# yqeH Uncharacterized protein YqeH in Bacillus subtilis

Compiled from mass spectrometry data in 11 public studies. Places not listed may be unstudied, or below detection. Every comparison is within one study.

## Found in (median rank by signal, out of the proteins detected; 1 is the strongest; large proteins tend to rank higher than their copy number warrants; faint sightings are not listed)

* spores — rank 460 of 1500 (2 studies, 430 to 490)
* cultured cells — rank 500 of 1700 (7 studies, 370 to 650)
* pellicle biofilm — rank 650 of 2500 (1 study)
* spores and germinating cells — rank 880 of 1500 (1 study)

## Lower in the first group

* 3% ethanol (60 min) vs untreated — Bacillus subtilis PY79 wild-type cells — 1.7× (n=3)
* 3% ethanol (60 min) vs untreated, in stressosome deletion strain — Bacillus subtilis PY79 cells with clean deletion of rsbRA-rsbS and all other stressosome components — 1.8× (n=3)
* 3% ethanol (60 min) vs untreated, in rsbRA/rsbS stop-codon strain — Bacillus subtilis PY79 cells with stop codons in rsbRA and rsbS and deletion of other stressosome components — 2× (n=3)
* 20 h vs 8 h of biofilm growth — pellicle biofilm of Bacillus subtilis NCIB 3610 — 2× (n=3)
* 32 h vs 8 h of biofilm growth — pellicle biofilm of Bacillus subtilis NCIB 3610 — 2.3× (n=3)